# PA3056 (HTH cro/C1-type domain-containing protein), Pseudomonas aeruginosa

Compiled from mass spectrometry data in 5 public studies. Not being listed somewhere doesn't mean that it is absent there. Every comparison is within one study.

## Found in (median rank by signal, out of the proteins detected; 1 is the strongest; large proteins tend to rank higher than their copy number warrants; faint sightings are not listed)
• cultured cells (Pseudomonas aeruginosa with Pseudomonas phage WCHPA-P1); no. 1600 of 3400 (1 study)
• cultured cells; no. 1900 of 3900 (3 studies, 1500 to 2600)
• cultured cells (Pseudomonas aeruginosa with Pseudomonas phage phiKZ); no. 1700 of 2700 (1 study)

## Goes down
• hydrogen peroxide (2 h) vs untreated 2 h control [Pseudomonas aeruginosa clinical isolate LESB58 grown in cation-adjusted Mueller-Hinton broth]: 1.9× (n=4)